**Uncharacterized protein C29G2.6 (C29G2.6), Caenorhabditis elegans**

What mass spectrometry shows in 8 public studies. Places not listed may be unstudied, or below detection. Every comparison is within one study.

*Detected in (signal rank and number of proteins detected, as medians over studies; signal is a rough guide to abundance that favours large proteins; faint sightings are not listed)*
• whole animal	#2000 of 3300 (2 studies, 1300 to 2700)
• whole body	#2700 of 5100 (5 studies, 1300 to 3200)

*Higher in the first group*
• single whole adult Caenorhabditis elegans worms; adult day 10 vs adult day 1: 2× (n=10)
• single whole aged Caenorhabditis elegans worms; mobility class C vs mobility class A: 1.5× (n=10)
• single whole aged Caenorhabditis elegans worms; mobility class C vs mobility class B: 1.8× (n=10)